Small molecules identified in pickled vegetables by LC-MS/MS

This sample was a mix of pickled vegetables. An ethanol extract was analysed by reversed-phase LC-MS/MS in positive ion mode, with compounds named by matching fragment spectra to libraries.

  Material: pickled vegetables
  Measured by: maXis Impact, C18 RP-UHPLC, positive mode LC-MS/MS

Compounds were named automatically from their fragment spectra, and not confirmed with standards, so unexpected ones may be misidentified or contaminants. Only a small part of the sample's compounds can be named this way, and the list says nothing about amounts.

  Guanine
  Phenylalanine
  Phenylalanyl-tryptophan
  Piperine
  Sinapine
  Tetrahydroharman-3-carboxylic acid
  Trp-Phe
  Tryptophan
  Tyrosine

Piperine from black pepper and sinapine, typical of mustard and other Brassica plants, likely reflect spices or vegetables in the mix. Tetrahydroharman-3-carboxylic acid is a beta-carboline that forms from tryptophan in fermented foods.